Title: Proteins detected in FACS-sorted mature enterocytes (colonocytes) from the mouse colon (rows 1–249 of 1499)

Mature absorptive cells of the colon, called enterocytes or colonocytes, were flow-sorted from young adult C57BL/6 mouse colon as Epcam-positive cells with low or no Cd44. A protocol without protease digestion was used. Small numbers of sorted cells were digested and analysed by label-free mass spectrometry.

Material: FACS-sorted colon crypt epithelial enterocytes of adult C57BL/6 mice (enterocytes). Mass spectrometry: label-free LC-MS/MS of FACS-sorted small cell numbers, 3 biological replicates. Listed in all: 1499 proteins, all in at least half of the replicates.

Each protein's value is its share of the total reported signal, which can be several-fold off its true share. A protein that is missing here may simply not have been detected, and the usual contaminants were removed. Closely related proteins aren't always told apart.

Rank	Gene name	Protein id	Share (%)
1	Krt8	P11679	10
2	Krt19	P19001	8.8
3	H2bc7/Hist1h2bp/H2bc26/…	P10853	4.7
4	H2ac12/H2ac25/H2ac15/…	Q8CGP6	4.4
5	Actg1/Actb	P63260	3.8
6	H4c1	P62806	3.5
7	Atp5f1b	P56480	2
8	Atp5f1a	Q03265	1.4
9	H3c2/H3-5/H3-3a/…	P84228	1.4
10	Agr2	O88312	1.3
11	H1-3	P43277	1.2
12	Hspa8	P63017	0.84
13	Ckmt1	P30275	0.79
14	Pdia3	P27773	0.67
15	Eef1a1	P10126	0.67
16	Lmna	P48678	0.66
17	Krt18	P05784	0.63
18	Myh9	Q8VDD5	0.61
19	H2ac20/Hist2h2aa1	Q64523	0.6
20	Aldh2	P47738	0.56
21	Tkt	P40142	0.53
22	Hspd1	P63038	0.53
23	GRP78_MOUSE	GRP78_MOUSE	0.53
24	Ppia	P17742	0.51
25	Krt7	Q9DCV7	0.48
26	P4hb	P09103	0.46
27	Mdh2	P08249	0.44
28	Slc25a5	P51881	0.44
29	Ca1	P13634	0.42
30	Hsp90ab1	P11499	0.41
31	Atp1a1	Q8VDN2	0.41
32	H1-4	P43274	0.41
33	H1-5	P43276	0.38
34	Tuba1a/Tuba3a	P68369	0.37
35	Plec	Q9QXS1	0.37
36	Aco2	Q99KI0	0.36
37	Ywhaz	P63101	0.35
38	Aldh1b1	Q9CZS1	0.35
39	Hmgcs2	P54869	0.33
40	Hsp90b1	P08113	0.32
41	GRP75_MOUSE	GRP75_MOUSE	0.31
42	H1-2	P15864	0.31
43	Lgals4	Q8K419	0.31
44	Clca1	Q9D7Z6	0.3
45	Hnrnpa2b1	O88569	0.29
46	S100a6	P14069	0.29
47	Tubb4b/Tubb4a	P68372	0.29
48	Myh14	Q6URW6	0.29
49	Aldoa	P05064	0.28
50	Pkm	P52480	0.27
51	Gapdh	P16858	0.26
52	Krt20	Q9D312	0.26
53	Rrbp1	Q99PL5	0.26
54	Calr	P14211	0.24
55	Tpi1	P17751	0.24
56	Dsp	E9Q557	0.23
57	Sptan1	P16546	0.23
58	Golm1	Q91XA2	0.23
59	Uqcrfs1	Q9CR68	0.23
60	Actc1/Acta2/Acta1/…	P68033	0.23
61	Hspe1	Q64433	0.23
62	Vil1	Q62468	0.23
63	Lmnb1	P14733	0.22
64	Hnrnpa3	Q8BG05	0.22
65	Prdx1	P35700	0.22
66	H1-1	P43275	0.22
67	Eef2	P58252	0.21
68	Anxa2	P07356	0.21
69	Hadha	Q8BMS1	0.2
70	Uqcrc2	Q9DB77	0.2
71	Eno1	P17182	0.19
72	Flnb	Q80X90	0.19
73	Selenbp1/Selenbp2	P17563	0.19
74	Hadh	Q61425	0.19
75	Cox4i1	P19783	0.19
76	Sptbn1	Q62261	0.18
77	Ldha	P06151	0.18
78	Hnrnpu	Q8VEK3	0.18
79	Ca2	P00920	0.17
80	Acly	Q91V92	0.17
81	Tagln	P37804	0.17
82	H1-0	P10922	0.17
83	Maoa	Q64133	0.16
84	Uqcrc1	Q9CZ13	0.16
85	Acat1	Q8QZT1	0.16
86	Cs	Q9CZU6	0.16
87	CALM_MOUSE	CALM_MOUSE	0.16
88	Vcp	Q01853	0.16
89	Atp5po	Q9DB20	0.16
90	Acaa2	Q8BWT1	0.15
91	Eppk1	Q8R0W0	0.15
92	PHB_MOUSE	PHB_MOUSE	0.15
93	Hbb-b1	P02088	0.15
94	Tpm3	P21107	0.15
95	Etfa	Q99LC5	0.15
96	Hadhb	Q99JY0	0.15
97	Adh1	P00329	0.15
98	Cox5b	P19536	0.15
99	Actn4	P57780	0.15
100	Sdha	Q8K2B3	0.15
101	Cltc	Q68FD5	0.14
102	Cmpk1	Q9DBP5	0.14
103	Flna	Q8BTM8	0.14
104	Etfb	Q9DCW4	0.14
105	Gstm1	P10649	0.14
106	Atp5pd	Q9DCX2	0.14
107	Suclg1	Q9WUM5	0.14
108	Hnrnpk	P61979	0.14
109	Tufm	Q8BFR5	0.14
110	Sqor	Q9R112	0.14
111	Mvp	Q9EQK5	0.13
112	Cox5a	P12787	0.13
113	Prdx6	O08709	0.13
114	Cox6c	Q9CPQ1	0.13
115	Pdia4	P08003	0.13
116	Mpst	Q99J99	0.13
117	Ncl	P09405	0.13
118	Myl6	Q60605	0.12
119	Tst	P52196	0.12
120	Vdac1	Q60932	0.12
121	H2az1/H2az2	P0C0S6	0.12
122	Idh3a	Q9D6R2	0.12
123	Suclg2	Q9Z2I8	0.12
124	Immt	Q8CAQ8	0.12
125	Cfl1	P18760	0.12
126	Nans	Q99J77	0.11
127	Pfn1	P62962	0.11
128	Rpsa	P14206	0.11
129	Atp5f1d	Q9D3D9	0.11
130	Phb2	O35129	0.11
131	Mdh1	P14152	0.11
132	Pdxdc1	Q99K01	0.11
133	Acsf2	Q8VCW8	0.11
134	Rpn1	Q91YQ5	0.11
135	Lgals3	P16110	0.11
136	Nucb1	Q02819	0.11
137	Tmpo	Q61029	0.11
138	Glud1	P26443	0.11
139	Atp1b1	P14094	0.11
140	Idh2	P54071	0.1
141	Uba52/Rps27a/Ubb/…	P62984	0.1
142	Rpl7	P14148	0.1
143	Acads	Q07417	0.1
144	Rpl6	P47911	0.1
145	Pgk1	P09411	0.1
146	Pdia6	Q922R8	0.1
147	Cox6b1	P56391	0.099
148	Gmds	Q8K0C9	0.098
149	Rpl13	P47963	0.097
150	Ywhab	Q9CQV8	0.096
151	Taldo1	Q93092	0.096
152	Ogdh	Q60597	0.096
153	Sod1	P08228	0.095
154	Ezr	P26040	0.093
155	Acadm	P45952	0.093
156	Uqcrb	Q9D855	0.093
157	Iqgap1	Q9JKF1	0.092
158	UD17C_MOUSE	UD17C_MOUSE	0.092
159	Ndufs1	Q91VD9	0.092
160	Rpl7a	P12970	0.091
161	Hnrnpf	Q9Z2X1	0.091
162	Rps3	P62908	0.09
163	Prep	Q9QUR6	0.09
164	Gsn	P13020	0.09
165	Ppib	P24369	0.09
166	Zg16	Q8K0C5	0.089
167	Cbr1	P48758	0.089
168	Idh1	O88844	0.089
169	Eif4a1	P60843	0.089
170	Ctnna1	P26231	0.089
171	Dld	O08749	0.088
172	Ganab	Q8BHN3	0.086
173	Rps13	P62301	0.086
174	Uba1	Q02053	0.086
175	Gstp1	P19157	0.085
176	Sfn	O70456	0.084
177	Rpl8	P62918	0.084
178	Npm1	Q61937	0.083
179	Rps3a	P97351	0.083
180	Fasn	P19096	0.082
181	Oat	P29758	0.08
182	Pdlim1	O70400	0.08
183	Rps8	P62242	0.079
184	Rpl4	Q9D8E6	0.079
185	Ces2c	Q91WG0	0.077
186	Ywhae	P62259	0.076
187	Cdh17	Q9R100	0.076
188	Cox6a1	P43024	0.076
189	Hnrnpa1	P49312	0.076
190	Mtco2	P00405	0.076
191	Gfpt1	P47856	0.075
192	Anxa4	P97429	0.074
193	Tagln2	Q9WVA4	0.074
194	Ddx5	Q61656	0.073
195	Atp5pf	P97450	0.073
196	Vdac2	Q60930	0.073
197	Epcam	Q99JW5	0.073
198	Serpinb1a	Q9D154	0.072
199	Atp5f1c	Q91VR2	0.071
200	Anxa1	P10107	0.071
201	Prdx2	Q61171	0.07
202	Wdr1	O88342	0.07
203	MPCP_MOUSE	MPCP_MOUSE	0.07
204	Rplp2	P99027	0.07
205	Cct3	P80318	0.069
206	Ethe1	Q9DCM0	0.069
207	Rab1a	P62821	0.069
208	Rps7	P62082	0.068
209	Acadl	P51174	0.068
210	Rps14	P62264	0.068
211	Atp5me	Q06185	0.068
212	Hsp90aa1	P07901	0.068
213	Sfpq	Q8VIJ6	0.067
214	Nmes1	Q810Q5	0.067
215	Rpl18	P35980	0.065
216	Ahcy	P50247	0.065
217	Hnrnpc	Q9Z204	0.064
218	Pgd	Q9DCD0	0.064
219	Hmgb1	P63158	0.064
220	Atp5pb	Q9CQQ7	0.063
221	Sdhb	Q9CQA3	0.063
222	Rpl23a	P62751	0.063
223	Fam3d	P97805	0.063
224	Gdi2	Q61598	0.063
225	Hnrnpab	Q99020	0.063
226	Eef1d	P57776	0.063
227	Pc	Q05920	0.063
228	Gsdmc2	Q2KHK6	0.062
229	Eef1g	Q9D8N0	0.062
230	Cct2	P80314	0.061
231	Rack1	P68040	0.061
232	Rps20	P60867	0.061
233	Macroh2a1	Q9QZQ8	0.061
234	Rps6	P62754	0.06
235	Papss2	O88428	0.06
236	Fh	P97807	0.06
237	Rpl29	P47915	0.06
238	Rps4x	P62702	0.06
239	Txn	P10639	0.059
240	Atp2a3	Q64518	0.058
241	Letm1	Q9Z2I0	0.058
242	Rps19	Q9CZX8	0.058
243	Acsm3	Q3UNX5	0.058
244	Ptbp1	P17225	0.057
245	Cyc1	Q9D0M3	0.057
246	Rps2	P25444	0.057
247	Ran	P62827	0.057
248	Rpl5	P47962	0.056
249	Dync1h1	Q9JHU4	0.056

Keratins 8 and 19 head the list, ranking higher here than histones. Mitochondrial proteins are prominent, including ATP synthase subunits, creatine kinase U-type (Ckmt1) and Aldh2, consistent with the oxidative metabolism of differentiated colonocytes. Carbonic anhydrase 1 and galectin-4 are also present. However, the goblet/secretory protein Agr2 ranks well above carbonic anhydrase 1, and Clca1 and the enteroendocrine protein Chgb are detected, so the sorted population is likely not purely absorptive.